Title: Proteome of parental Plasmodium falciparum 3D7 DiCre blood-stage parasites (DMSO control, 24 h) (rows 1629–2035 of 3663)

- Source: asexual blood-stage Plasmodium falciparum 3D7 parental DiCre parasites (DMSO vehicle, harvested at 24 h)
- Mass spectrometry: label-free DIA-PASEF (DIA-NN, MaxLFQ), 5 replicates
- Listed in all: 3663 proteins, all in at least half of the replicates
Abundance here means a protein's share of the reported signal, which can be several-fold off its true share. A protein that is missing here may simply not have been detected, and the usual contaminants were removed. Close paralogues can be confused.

1629. PF3D7_1230500 WD repeat-containing protein, putative [63 ppm]
1630. PF3D7_1402500 Ribosomal protein S27a, putative [63 ppm]
1631. PF3D7_1139300 AP2 domain transcription factor, putative [63 ppm]
1632. PF3D7_0409300 Methyltransferase, putative [63 ppm]
1633. PF3D7_1409000 WD repeat-containing protein, putative [63 ppm]
1634. PF3D7_1123300 RING zinc finger protein, putative [63 ppm]
1635. PF3D7_0218700 Pre-mRNA-processing protein 45, putative [63 ppm]
1636. PF3D7_0610500 peptidyl-tRNA hydrolase [63 ppm]
1637. PF3D7_0915700 Cytochrome c oxidase subunit ApiCOX30, putative [63 ppm]
1638. PF3D7_1359300 Exosome complex exonuclease RRP44 [63 ppm]
1639. PF3D7_1021300 Apicoplast integral membrane protein, putative [63 ppm]
1640. PF3D7_1016200 Rab3 GTPase-activating protein non-catalytic subunit, putative [63 ppm]
1641. PF3D7_1326700 Uncharacterized protein [63 ppm]
1642. PF3D7_0303200 phosphatidate phosphatase [63 ppm]
1643. PF3D7_1421100 Uncharacterized protein [63 ppm]
1644. PF3D7_1421500 Mitochondrial import inner membrane translocase subunit [63 ppm]
1645. PF3D7_1109400 Essential nuclear protein 1, putative [62 ppm]
1646. PF3D7_1252700 Plasmodium RESA N-terminal domain-containing protein [62 ppm]
1647. PF3D7_1118600 Histone acetyltransferase [62 ppm]
1648. PF3D7_0107800 Double-strand break repair protein MRE11 [62 ppm]
1649. PF3D7_0909900 Helicase SKI2W, putative [62 ppm]
1650. PF3D7_1331200 Uncharacterized protein [62 ppm]
1651. PF3D7_1246400 Calmodulin [62 ppm]
1652. PF3D7_0522600 Inner membrane complex protein [62 ppm]
1653. PF3D7_API03600 Chaperone protein ClpM [62 ppm]
1654. PF3D7_0816400 EF-hand calcium-binding domain-containing protein, putative [62 ppm]
1655. PF3D7_0807000 YEATS domain-containing protein, putative [62 ppm]
1656. PF3D7_0215600 Uncharacterized protein [62 ppm]
1657. PF3D7_1138100 Ubiquitin-related modifier 1 homolog [61 ppm]
1658. PF3D7_1469100 SNARE protein [61 ppm]
1659. PF3D7_0613500 AP-3 complex subunit beta, putative [61 ppm]
1660. PF3D7_1133100 Uncharacterized protein [61 ppm]
1661. PF3D7_0412200 Uncharacterized protein [61 ppm]
1662. PF3D7_1462100 Uncharacterized protein [61 ppm]
1663. PF3D7_0805700 non-specific serine/threonine protein kinase [61 ppm]
1664. PF3D7_0815800 Vacuolar protein sorting-associated protein 9, putative [61 ppm]
1665. PF3D7_1363200 Bifunctional polynucleotide phosphatase/kinase [61 ppm]
1666. PF3D7_0714200 Uncharacterized protein [61 ppm]
1667. PF3D7_1112400 CST complex subunit STN1 [61 ppm]
1668. PF3D7_1351000 Phosphatidylinositol transfer protein, putative [61 ppm]
1669. PF3D7_1203500 Threonylcarbamoyl-AMP synthase [61 ppm]
1670. PF3D7_0705300 Origin recognition complex subunit 2 [61 ppm]
1671. PF3D7_1139100 RNA-binding protein, putative [61 ppm]
1672. PF3D7_1308400 Uncharacterized protein [61 ppm]
1673. PF3D7_0927800 Cytochrome c oxidase subunit 5B, putative [61 ppm]
1674. PF3D7_0720900 Tetratricopeptide repeat protein, putative [61 ppm]
1675. PF3D7_0108800 Mitochondrial carrier protein, putative [61 ppm]
1676. PF3D7_0404700 Dipeptidyl peptidase 1 [60 ppm]
1677. PF3D7_1201900 Uncharacterized protein [60 ppm]
1678. PF3D7_1313700 Maf-like protein, putative [60 ppm]
1679. PF3D7_1223200 Nucleus export protein BRR6, putative [60 ppm]
1680. PF3D7_0811000 Cullin-1, putative [60 ppm]
1681. PF3D7_0307700 Uncharacterized protein [60 ppm]
1682. PF3D7_1445600 RNA-binding protein, putative [60 ppm]
1683. PF3D7_0923400 Uncharacterized protein [60 ppm]
1684. PF3D7_1316900 Enhancer of polycomb-like protein [60 ppm]
1685. PF3D7_1458300 Uncharacterized protein [60 ppm]
1686. PF3D7_1030600 N(6)-L-threonylcarbamoyladenine synthase [60 ppm]
1687. PF3D7_1408700 ubiquitinyl hydrolase 1 [60 ppm]
1688. PF3D7_1210300 Proteasome assembly chaperone 4 [60 ppm]
1689. PF3D7_1205900 DUF726-domain-containing protein [59 ppm]
1690. PF3D7_1435000 Cytochrome c oxidase assembly protein COX15, putative [59 ppm]
1691. PF3D7_1116300 Peptidyl-prolyl cis-trans isomerase [59 ppm]
1692. PF3D7_0715000 4-nitrophenylphosphatase [59 ppm]
1693. PF3D7_0933000 CSTF domain-containing protein, putative [59 ppm]
1694. PF3D7_1132900 Glycine cleavage system H protein [59 ppm]
1695. PF3D7_0311100 Pre-mRNA splicing factor, putative [59 ppm]
1696. PF3D7_1238300 Pre-mRNA-splicing factor CWC22, putative [59 ppm]
1697. PF3D7_1314100 Uncharacterized protein [59 ppm]
1698. PF3D7_0630600 Deubiquitinating enzyme MINDY-3/4 conserved domain-containing protein [59 ppm]
1699. PF3D7_0521000 Uncharacterized protein [59 ppm]
1700. PF3D7_0513200 RSE1/DDB1/CPSF1 C-terminal domain-containing protein [59 ppm]
1701. PF3D7_0927600 RNA-binding protein, putative [59 ppm]
1702. PF3D7_1012200 Rhoptry associated adhesin [59 ppm]
1703. PF3D7_1315700 tRNA (adenine(58)-N(1))-methyltransferase [58 ppm]
1704. PF3D7_0822100 Mediator of RNA polymerase II transcription subunit 7 [58 ppm]
1705. PF3D7_1333600 U3 small nucleolar RNA-associated protein 4, putative [58 ppm]
1706. PF3D7_0813500 PUB domain-containing protein, putative [58 ppm]
1707. PF3D7_1237500 Uncharacterized protein [58 ppm]
1708. PF3D7_1460500 Uncharacterized protein [58 ppm]
1709. PF3D7_0409800 Zinc finger protein, putative [58 ppm]
1710. PF3D7_0821300 ATP-dependent RNA helicase DHX36, putative [58 ppm]
1711. PF3D7_1345400 Uncharacterized protein [58 ppm]
1712. PF3D7_1245900 Ankyrin-repeat protein, putative [58 ppm]
1713. PF3D7_1428800.2 Transcription initiation TFIID-like, putative [58 ppm]
1714. PF3D7_0936600 Plasmodium RESA N-terminal domain-containing protein [58 ppm]
1715. PF3D7_1358200 Uncharacterized protein [58 ppm]
1716. PF3D7_1033900 Ubiquitin-conjugating enzyme E2, putative [58 ppm]
1717. PF3D7_0810200 ABC1 family, putative [57 ppm]
1718. PF3D7_1473100 GTPase-activating protein, putative [57 ppm]
1719. PF3D7_1236400 Uncharacterized protein [57 ppm]
1720. PF3D7_1439100 DEAD/DEAH box helicase, putative [57 ppm]
1721. PF3D7_1350500 OTU domain-containing protein [57 ppm]
1722. PF3D7_1234100 Bromodomain protein, putative [57 ppm]
1723. PF3D7_0719900 Trs120/TRAPPC9 first Ig-like domain-containing protein [57 ppm]
1724. PF3D7_1122300 Uncharacterized protein [57 ppm]
1725. PF3D7_0907300 Prefoldin-like protein, putative [57 ppm]
1726. PF3D7_1205800 High mobility group protein B3, putative [57 ppm]
1727. PF3D7_0923200 NADPH--hemoprotein reductase [57 ppm]
1728. PF3D7_1409900 Phosphatidate cytidylyltransferase [57 ppm]
1729. PF3D7_1235900 Pre-mRNA-splicing factor SYF1, putative [57 ppm]
1730. TRAPPC5 Trafficking protein particle complex subunit 5 [57 ppm]
1731. PF3D7_1356100 Uncharacterized protein [57 ppm]
1732. PF3D7_1237600 Periodic tryptophan protein 1, putative [57 ppm]
1733. PF3D7_1408400 FANCJ-like helicase, putative [56 ppm]
1734. C6KTD4 [56 ppm]
1735. PF3D7_1036700 Phosducin-like protein 2, putative [56 ppm]
1736. PF3D7_0920700 CRAL/TRIO domain-containing protein, putative [56 ppm]
1737. PF3D7_1363100 Uncharacterized protein [56 ppm]
1738. PF3D7_0302000 Pre-mRNA-splicing factor PRP46, putative [56 ppm]
1739. PF3D7_0308000 DNA polymerase delta small subunit, putative [56 ppm]
1740. PF3D7_1006900 PPPDE peptidase, putative [56 ppm]
1741. PF3D7_0819000 Cleavage and polyadenylation specificity factor subunit 2 [56 ppm]
1742. PF3D7_1203400 Major facilitator superfamily domain-containing protein, putative [56 ppm]
1743. PF3D7_1031300 DNA endonuclease activator Ctp1 C-terminal domain-containing protein [56 ppm]
1744. PF3D7_1349600 Uncharacterized protein [56 ppm]
1745. PF3D7_1367400 Uncharacterized protein [56 ppm]
1746. PF3D7_0311800 ATP synthase F0 subunit d-like protein, putative [56 ppm]
1747. PF3D7_1307100 U3 small nucleolar RNA-associated protein 6, putative [56 ppm]
1748. PF3D7_0516400 Phosducin-like protein 1, putative [55 ppm]
1749. PF3D7_0109200 Cleavage and polyadenylation specificity factor subunit 5 [55 ppm]
1750. PF3D7_0804500 RAVE complex protein Rav1 C-terminal domain-containing protein [55 ppm]
1751. PF3D7_0803500 AAA family ATPase, putative [55 ppm]
1752. PF3D7_1415800 rRNA adenine N(6)-methyltransferase [55 ppm]
1753. PF3D7_1004200 WD repeat-containing protein, putative [55 ppm]
1754. PF3D7_0505100 Trafficking protein particle complex subunit 8, putative [55 ppm]
1755. PFC0225c Elongation factor Ts, mitochondrial [55 ppm]
1756. PF3D7_1304000 Condensin complex subunit 2 [55 ppm]
1757. PF3D7_0709300 Mediator of RNA polymerase II transcription subunit 14 [55 ppm]
1758. PF3D7_1014100 Merozoite surface protein MSA180 [55 ppm]
1759. PF3D7_1006600 Phosducin-like protein 3, putative [55 ppm]
1760. PF3D7_0627300 RING-type E3 ubiquitin transferase [55 ppm]
1761. PF3D7_1369000 Glycosylphosphatidylinositol anchor attachment 1 protein, putative [55 ppm]
1762. PF3D7_1234300 DNA polymerase II subunit 2 [55 ppm]
1763. PF3D7_1316800 Protein transport protein SEC20, putative [55 ppm]
1764. PF3D7_1141600 Dolichol-phosphate mannosyltransferase subunit 1 [54 ppm]
1765. PF3D7_1346400 VPS13 domain-containing protein, putative [54 ppm]
1766. PF3D7_1144600 Transcription initiation factor IIF subunit beta, putative [54 ppm]
1767. PF3D7_0106400 Pre-rRNA-processing protein TSR2, putative [54 ppm]
1768. PF3D7_0815400 ATP synthase-associated protein, putative [54 ppm]
1769. PF3D7_1239000 HD superfamily phosphohydrolase protein, putative [54 ppm]
1770. PF3D7_0528000 Proteasome maturation factor UMP1, putative [54 ppm]
1771. PF3D7_0602400 Elongation factor G [54 ppm]
1772. PF3D7_0830700 Exported protein (Hyp9) [54 ppm]
1773. PF3D7_0317500 Kinesin-5 [54 ppm]
1774. PF3D7_1022500 Citrate synthase [54 ppm]
1775. METAP1b Methionine aminopeptidase 1b [54 ppm]
1776. PF3D7_0803000 Peptidyl-prolyl cis-trans isomerase [54 ppm]
1777. PF3D7_1233000 Elongation factor G, mitochondrial [54 ppm]
1778. PF3D7_0110800 General transcription factor TFIIB [54 ppm]
1779. PF3D7_1127800 TFIIS central domain-containing protein, putative [54 ppm]
1780. PF3D7_0514600 Ribose-5-phosphate isomerase [54 ppm]
1781. PF3D7_0321400 Protein kinase, putative [53 ppm]
1782. PF3D7_0524600 50S ribosomal protein L12, apicoplast, putative [53 ppm]
1783. PF3D7_1218400 Triose or hexose phosphate/phosphate translocator, putative [53 ppm]
1784. PF3D7_1213600 Dynein light chain [53 ppm]
1785. PF3D7_1033300 Uncharacterized protein [53 ppm]
1786. PF3D7_1458100 Protein PET117, putative [53 ppm]
1787. PF3D7_1017100 Rhoptry neck protein 12 [53 ppm]
1788. PF13_0277 Uncharacterized protein PF13_0277 [53 ppm]
1789. PF3D7_0205400 PCI domain-containing protein, putative [53 ppm]
1790. PF3D7_1145800 DNA-directed RNA polymerase III subunit RPC3 [53 ppm]
1791. PF3D7_0504800 Uncharacterized protein [53 ppm]
1792. PF3D7_0501900 Trafficking protein particle complex subunit 13 N-terminal domain-containing protein [53 ppm]
1793. PF3D7_0221200 Uncharacterized protein [53 ppm]
1794. PF3D7_1001700 Plasmodium RESA N-terminal domain-containing protein [53 ppm]
1795. PF3D7_0504400 RNA helicase [53 ppm]
1796. PF3D7_1369400 Uncharacterized protein [53 ppm]
1797. PF3D7_1131800 Oxysterol-binding protein, putative [53 ppm]
1798. PF3D7_0611600 Basal complex transmembrane protein 1 [53 ppm]
1799. PF3D7_1140400 Uncharacterized protein [53 ppm]
1800. PF3D7_1423800 Vacuolar protein sorting-associated protein 3, putative [52 ppm]
1801. PF3D7_0104300 Ubiquitin carboxyl-terminal hydrolase 1, putative [52 ppm]
1802. PF3D7_1111200 WW domain-containing protein [52 ppm]
1803. PF3D7_0618600 Rhomboid-like protease [52 ppm]
1804. PF3D7_1208100 U3 small nucleolar RNA-associated protein 20 domain-containing protein [52 ppm]
1805. PF3D7_1360400 Uncharacterized protein [52 ppm]
1806. PF3D7_1011000 Inner membrane complex sub-compartment protein 1 [52 ppm]
1807. PF3D7_0611900 Lsm12, putative [52 ppm]
1808. PF3D7_1357500 DNA helicase, putative [52 ppm]
1809. PF3D7_1364200 Nucleoporin NUP205, putative [52 ppm]
1810. PF3D7_0727900 3'-5' exonuclease domain-containing protein [52 ppm]
1811. PF3D7_1307800 FHA domain-containing protein, putative [52 ppm]
1812. PF3D7_1224900 Splicing factor 3B subunit 6, putative [52 ppm]
1813. PF3D7_0109500 N-acetyltransferase, GNAT family, putative [52 ppm]
1814. PF3D7_0821500 Ribosomal RNA small subunit methyltransferase NEP1, putative [52 ppm]
1815. PF3D7_1479000 Acyl-CoA synthetase [52 ppm]
1816. PF3D7_1360700 E3 SUMO-protein ligase PIAS, putative [52 ppm]
1817. PF3D7_1001000 Plasmodium RESA N-terminal domain-containing protein [52 ppm]
1818. PF3D7_1310200 Uncharacterized protein [52 ppm]
1819. PF3D7_1302700 ATP-dependent RNA helicase DHR1, putative [52 ppm]
1820. PF3D7_1209000 Mago-binding protein, putative [52 ppm]
1821. PF3D7_0624200 SURP motif domain-containing protein [51 ppm]
1822. PF3D7_0729500 mRNA (N6-adenosine)-methyltransferase, putative [51 ppm]
1823. PF3D7_0609800 Palmitoyltransferase [51 ppm]
1824. PF3D7_1355800 Splicing factor subunit [51 ppm]
1825. PF3D7_0525000 Zinc finger protein, putative [51 ppm]
1826. PF3D7_1453000 Uncharacterized protein [51 ppm]
1827. PF3D7_0306500 Cytochrome c oxidase subunit ApiCOX35, putative [51 ppm]
1828. PF3D7_0719000 Uncharacterized protein [51 ppm]
1829. PF3D7_1417900 ATP synthase-associated protein, putative [51 ppm]
1830. PF3D7_1406600 ATP-dependent Clp protease regulatory subunit ClpC [51 ppm]
1831. PF3D7_0519900 Uncharacterized protein [51 ppm]
1832. PF3D7_1419900 Cleavage and polyadenylation specificity factor subunit 4, putative [51 ppm]
1833. PF3D7_0524900 tRNA 4-demethylwyosine synthase (AdoMet-dependent) [51 ppm]
1834. RH2a Reticulocyte-binding protein homolog 2a [51 ppm]
1835. PF3D7_1429400 rRNA (Adenosine-2'-O-)-methyltransferase, putative [51 ppm]
1836. PF3D7_1430100 Serine/threonine-protein phosphatase 2A activator [51 ppm]
1837. PF08_0048 Probable ATP-dependent helicase PF08_0048 [51 ppm]
1838. PF3D7_1349800 GPN-loop GTPase 3 [51 ppm]
1839. PF3D7_1002000 Uncharacterized protein [50 ppm]
1840. PF3D7_1104700.2 DNA-directed RNA polymerase III subunit RPC8, putative [50 ppm]
1841. PF3D7_0310700 Trafficking protein particle complex subunit [50 ppm]
1842. PF3D7_1009000 diphthine methyl ester synthase [50 ppm]
1843. PF3D7_0220100 DnaJ protein, putative [50 ppm]
1844. PF3D7_1007000 BOS complex subunit TMEM147 [50 ppm]
1845. PF3D7_0803200 Filament assembling protein, putative [50 ppm]
1846. PF3D7_0730300 AP2 domain transcription factor AP2-L, putative [50 ppm]
1847. PF3D7_1138700 Uncharacterized protein [50 ppm]
1848. PF3D7_0309800 YTH domain-containing protein, putative [50 ppm]
1849. PF3D7_0708500 Heat shock protein 86 family protein [50 ppm]
1850. PF3D7_1132000 Ubiquitin-like protein, putative [50 ppm]
1851. PF3D7_1364400 Uncharacterized protein [50 ppm]
1852. PF3D7_0928900 Guanylate kinase [50 ppm]
1853. PF3D7_1222500 Diphthine--ammonia ligase [50 ppm]
1854. PF3D7_0303500 Spindle pole body protein, putative [49 ppm]
1855. PF3D7_0319500 RNA-binding protein, putative [49 ppm]
1856. PF3D7_1414500 Atypical protein kinase, ABC-1 family, putative [49 ppm]
1857. PF3D7_0916600 Protein-lysine N-methyltransferase PF3D7_0916600 [49 ppm]
1858. PF3D7_0915000 NADH:ubiquinone reductase (non-electrogenic) [49 ppm]
1859. MAL7P1.13 Uncharacterized protein [49 ppm]
1860. PF3D7_1122500 Uncharacterized protein [49 ppm]
1861. PF3D7_0303100 CLP1 P-loop domain-containing protein, putative [49 ppm]
1862. PF3D7_1454000 RNA-binding protein, putative [49 ppm]
1863. PF3D7_1219000 Formin 2 [49 ppm]
1864. PF3D7_1456300 Uncharacterized protein [49 ppm]
1865. PF3D7_1472000 Pre-mRNA-splicing factor ISY1, putative [49 ppm]
1866. PF3D7_0607600 Spindle assembly abnormal protein 6, putative [49 ppm]
1867. PF3D7_1470800 Chloroquine resistance marker protein [48 ppm]
1868. PF3D7_0622600 Cytochrome b-c1 complex subunit 9, putative [48 ppm]
1869. PF3D7_1147900 Peroxisome assembly protein 22, putative [48 ppm]
1870. PF3D7_0628000 6-pyruvoyltetrahydropterin synthase [48 ppm]
1871. PF3D7_0902800 Serine repeat antigen 9 [48 ppm]
1872. PF3D7_0623600 Branchpoint-bridging protein [48 ppm]
1873. PF3D7_1121900 non-specific serine/threonine protein kinase [48 ppm]
1874. PF3D7_0105800 Cyclin-dependent kinases regulatory subunit [48 ppm]
1875. PF3D7_1314000 Uncharacterized protein [48 ppm]
1876. PF3D7_0529800 Uncharacterized protein [48 ppm]
1877. PF3D7_0935200 Vacuolar protein sorting-associated protein 33, putative [48 ppm]
1878. PF3D7_1354900 Uncharacterized protein [48 ppm]
1879. PF3D7_1465000 Cytochrome c oxidase subunit ApiCOX25, putative [48 ppm]
1880. ORC5 Origin recognition complex subunit 5 [48 ppm]
1881. PF3D7_1329000 DNA-directed RNA polymerase subunit [48 ppm]
1882. PF3D7_1349500 Uncharacterized protein [48 ppm]
1883. PF3D7_0309300 carnosine N-methyltransferase [48 ppm]
1884. PF3D7_0518000 NOSIP domain-containing protein, putative [48 ppm]
1885. PF3D7_1013500 Phosphoinositide phospholipase C [48 ppm]
1886. PF3D7_0207000 Merozoite surface protein 4 [47 ppm]
1887. PF3D7_0928600 Uncharacterized protein [47 ppm]
1888. PF3D7_0933500 Gamma-tubulin complex component, putative [47 ppm]
1889. PF3D7_1035900 PUM-HD domain-containing protein [47 ppm]
1890. PF3D7_0107400 ATP synthase-associated protein, putative [47 ppm]
1891. PF3D7_1426800 Uncharacterized protein [47 ppm]
1892. PF3D7_1314700 Pinin/SDK/MemA domain-containing protein, putative [47 ppm]
1893. PF3D7_0422000 Steroid dehydrogenase, putative [47 ppm]
1894. PF3D7_0829000 CCAAT-box DNA binding protein subunit B [47 ppm]
1895. A0A143ZXM2 [47 ppm]
1896. PF3D7_0214900 Rhoptry neck protein 6 [47 ppm]
1897. PF3D7_1032700 Uncharacterized protein [47 ppm]
1898. PF3D7_1241500 Uncharacterized protein [47 ppm]
1899. PF3D7_0613300 Rhoptry protein ROP14 [47 ppm]
1900. PF3D7_1422500 RING-type E3 ubiquitin transferase [47 ppm]
1901. PF3D7_0804600 tRNA pseudouridine synthase, putative [47 ppm]
1902. PF3D7_0602600 SAC3 domain-containing protein, putative [47 ppm]
1903. PF3D7_0724700 Uncharacterized protein [47 ppm]
1904. PF3D7_1209400 Probable cytosolic iron-sulfur protein assembly protein CIAO1 homolog [47 ppm]
1905. PF3D7_1226800 ubiquitinyl hydrolase 1 [47 ppm]
1906. PF3D7_0825400 ATP synthase-associated protein, putative [47 ppm]
1907. PF3D7_1408200 AP2 domain transcription factor AP2-G2, putative [47 ppm]
1908. PF3D7_1307000 Exosome complex component RRP40, putative [47 ppm]
1909. PF3D7_0904500 Prefoldin subunit 4 [47 ppm]
1910. PF3D7_1102400 Phosphopantothenate--cysteine ligase, putative [46 ppm]
1911. PF3D7_0803100 U3 small nucleolar RNA-associated protein 14, putative [46 ppm]
1912. PF3D7_1142800 ATP synthase-associated protein, putative [46 ppm]
1913. PF3D7_0611300 ATP synthase-associated protein, putative [46 ppm]
1914. PF3D7_0530600 XAP-5 DNA binding protein, putative [46 ppm]
1915. PF3D7_1302500 Helicase ATP-binding domain-containing protein [46 ppm]
1916. PF3D7_0324800 Rifin [46 ppm]
1917. PF3D7_1445400 Protein serine/threonine kinase-1 [46 ppm]
1918. PF3D7_1039700 Pfmc-2TM Maurer's cleft two transmembrane protein [46 ppm]
1919. PF3D7_0317700 CPSF (Cleavage and polyadenylation specific factor), subunit A, putative [46 ppm]
1920. PF3D7_0906200 Uncharacterized protein [46 ppm]
1921. PF3D7_0506000 Uncharacterized protein [46 ppm]
1922. PF3D7_0301600 Uncharacterized protein [46 ppm]
1923. PF3D7_0417800 Cyclin-dependent kinase 2 homolog [46 ppm]
1924. PF3D7_1106700 DNA replication ATP-dependent helicase/nuclease DNA2, putative [46 ppm]
1925. PF3D7_0931000 Elongation factor Tu, putative [46 ppm]
1926. PF3D7_0405000 ATP-dependent RNA helicase [46 ppm]
1927. PF3D7_1463900 EF-hand calcium-binding domain-containing protein, putative [46 ppm]
1928. PF3D7_1022100 protein-histidine N-methyltransferase [45 ppm]
1929. PF3D7_0724200 Type 2A phosphatase-associated protein 42, putative [45 ppm]
1930. PF3D7_0109950 Uncharacterized protein [45 ppm]
1931. PF3D7_1013200 Uncharacterized protein [45 ppm]
1932. PF3D7_1442400 Uncharacterized protein [45 ppm]
1933. PF3D7_0705000 mRNA (guanine-N(7))-methyltransferase [45 ppm]
1934. MED6 Mediator of RNA polymerase II transcription subunit 6 [45 ppm]
1935. PF3D7_1422300 DnaJ protein, putative [45 ppm]
1936. PF3D7_1403100 Condensin complex subunit 1, putative [45 ppm]
1937. PF3D7_1211600 Lysine-specific histone demethylase 1, putative [45 ppm]
1938. PF3D7_0928200 Uncharacterized protein [45 ppm]
1939. PF3D7_1435700.2 Ataxin-2 like protein, putative [45 ppm]
1940. PF3D7_1329600 Uncharacterized protein [45 ppm]
1941. PF3D7_1124500 Pyruvate dehydrogenase E1 component subunit alpha [45 ppm]
1942. PF3D7_1443100 Uncharacterized protein [45 ppm]
1943. PF3D7_1119200 DUF1764 domain-containing protein [44 ppm]
1944. PF3D7_0403100 Regulator of chromosome condensation, putative [44 ppm]
1945. PF3D7_0625600 Poly(A) polymerase [44 ppm]
1946. PF3D7_0710800 Protein transport protein USE1, putative [44 ppm]
1947. PF3D7_1449700 Exosome complex exonuclease RRP6 [44 ppm]
1948. PF3D7_1110100 C2 domain-containing protein [44 ppm]
1949. PF3D7_0420100 Serine/threonine-protein kinase RIO2 [44 ppm]
1950. PF3D7_1430700 Glutamate dehydrogenase [44 ppm]
1951. PF3D7_0105600 Uncharacterized protein [44 ppm]
1952. PF3D7_0912000 Uncharacterized protein [44 ppm]
1953. PF3D7_1450700 CWF21 domain-containing protein [44 ppm]
1954. PF3D7_0910300 Uncharacterized protein [44 ppm]
1955. PF3D7_1036800 Acetyl-CoA transporter, putative [44 ppm]
1956. PF3D7_1010200 DNA2/NAM7 helicase, putative [44 ppm]
1957. PF3D7_1314900 General transcription factor IIH subunit [44 ppm]
1958. PF3D7_0207400 Serine repeat antigen 7 [44 ppm]
1959. PF3D7_0503200 ATPase AAA-type core domain-containing protein [44 ppm]
1960. PF3D7_0809900 JmjC domain-containing protein, putative [44 ppm]
1961. PF3D7_1472600 Protein disulfide-isomerase [44 ppm]
1962. PF3D7_1419100 ATP-dependent RNA helicase [44 ppm]
1963. PF3D7_1014300 SPRY domain-containing protein, putative [44 ppm]
1964. PF3D7_1218900 WD repeat-containing protein, putative [44 ppm]
1965. SufC Iron-sulfur cluster assembly protein SufC [44 ppm]
1966. PF3D7_0210700 Syntaxin, Qa-SNARE family [44 ppm]
1967. PF3D7_1321400 Palmitoyltransferase [44 ppm]
1968. PF3D7_1364500 Exosome complex component RRP45, putative [43 ppm]
1969. PF3D7_1007200 Rho GTPase-activating protein, putative [43 ppm]
1970. PF3D7_1458600 Zinc finger protein, putative [43 ppm]
1971. PF3D7_1124100 BEACH domain-containing protein, putative [43 ppm]
1972. PF3D7_1404000 DNA-directed RNA polymerase II subunit RPB4, putative [43 ppm]
1973. PFD0985w AP2/ERF domain-containing protein PFD0985w [43 ppm]
1974. PF3D7_1303400 LisH domain-containing protein, putative [43 ppm]
1975. tufA Elongation factor Tu, apicoplast [43 ppm]
1976. PF3D7_0707200 Uncharacterized protein [43 ppm]
1977. PF3D7_1463500 Fam-a protein [43 ppm]
1978. PF3D7_0313000 Uncharacterized protein [43 ppm]
1979. PF3D7_0423100 AP complex subunit sigma [43 ppm]
1980. PF3D7_0208600 Ribosome-recycling factor [43 ppm]
1981. PF3D7_0313800 Uncharacterized protein [43 ppm]
1982. PF3D7_1462900 ATPase AAA-type core domain-containing protein [43 ppm]
1983. PF3D7_1205500 E3 ubiquitin-protein ligase CHFR [43 ppm]
1984. PF3D7_0526200.2 ADP-ribosylation factor GTPase-activating protein, putative [43 ppm]
1985. PF3D7_0418700 RNA-binding protein NOB1, putative [43 ppm]
1986. PF3D7_0207800 Serine repeat antigen 3 [43 ppm]
1987. PF3D7_1021100 Uncharacterized protein [42 ppm]
1988. PF3D7_0623900 Ribonuclease [42 ppm]
1989. PF3D7_0924300 Thiamine pyrophosphokinase [42 ppm]
1990. PF3D7_1215100 SUN domain-containing protein, putative [42 ppm]
1991. PF3D7_0905000 Thioredoxin-like protein [42 ppm]
1992. PF3D7_0319200 CCR4 domain-containing protein 4, putative [42 ppm]
1993. PF3D7_1028000 Methyltransferase, putative [42 ppm]
1994. PF3D7_1149900 Stevor [42 ppm]
1995. PF3D7_1035300 Glutamate-rich protein GLURP [42 ppm]
1996. PF3D7_0525200 Structural maintenance of chromosomes protein 6, putative [42 ppm]
1997. PF3D7_1206000 Shewanella-like protein phosphatase 2 [42 ppm]
1998. PF3D7_0816000 Ribosome assembly protein RRB1, putative [42 ppm]
1999. PF3D7_0213900 RTR1 domain-containing protein, putative [42 ppm]
2000. PF3D7_0802800 Serine/threonine-protein phosphatase [42 ppm]
2001. PF3D7_0822900 Uncharacterized protein [42 ppm]
2002. PF3D7_1309200 Protein phosphatase PPM6, putative [42 ppm]
2003. CS Chorismate synthase [42 ppm]
2004. PF3D7_1425200 Enoyl-CoA hydratase, putative [42 ppm]
2005. PF3D7_1244200 General transcription factor IIH subunit 4 [42 ppm]
2006. PF3D7_0104100 Putative iron transporter [42 ppm]
2007. PF3D7_0514200 Uncharacterized protein [42 ppm]
2008. PF3D7_0804000 Splicing factor Cactin [42 ppm]
2009. PF3D7_0930900 NifU-like protein, putative [42 ppm]
2010. PF3D7_1017300.1 Golgi re-assembly stacking protein 1 [42 ppm]
2011. PF3D7_0913300 NAD(+) kinase [41 ppm]
2012. PF3D7_1239900 Vacuolar protein sorting-associated protein 16, putative [41 ppm]
2013. PF3D7_1332300 Trafficking protein particle complex subunit 2, putative [41 ppm]
2014. PF3D7_1326100 WD repeat-containing protein, putative [41 ppm]
2015. PF3D7_0614400 Pre-mRNA-splicing factor CWF7, putative [41 ppm]
2016. PF3D7_0616900 Uncharacterized protein [41 ppm]
2017. PF3D7_1464000 YL1 nuclear protein, putative [41 ppm]
2018. PFA_0530c Adenylate kinase isoenzyme 6 homolog [41 ppm]
2019. PF3D7_0217700 E2F-associated phosphoprotein, putative [41 ppm]
2020. PF3D7_0919900 Regulator of chromosome condensation-PP1-interacting protein [41 ppm]
2021. PF3D7_1368300 Uncharacterized protein [41 ppm]
2022. PF3D7_0407300 Transcription factor, putative [41 ppm]
2023. PF3D7_1143000 Alpha/beta hydrolase, putative [41 ppm]
2024. PF3D7_0319400 Kinesin-8, putative [41 ppm]
2025. PF3D7_1250800 DNA repair protein rhp16, putative [41 ppm]
2026. PF3D7_0503100 4-diphosphocytidyl-2-C-methyl-D-erythritol kinase, putative [41 ppm]
2027. PF3D7_0723000 tRNA(His) guanylyltransferase [41 ppm]
2028. PF3D7_0522300 18S rRNA (Guanine-N(7))-methyltransferase, putative [41 ppm]
2029. PF3D7_1460100 FYVE and coiled-coil domain-containing protein [41 ppm]
2030. PF3D7_1248300 BAP29/BAP31 transmembrane domain-containing protein [41 ppm]
2031. PF3D7_1140700 Chromo domain-containing protein [41 ppm]
2032. PF3D7_0608900 Uncharacterized protein [41 ppm]
2033. SUB1 Subtilisin-like protease 1 [41 ppm]
2034. PF3D7_1223800 Citrate/oxoglutarate carrier protein, putative [41 ppm]
2035. PF3D7_0821200 Uncharacterized protein [41 ppm]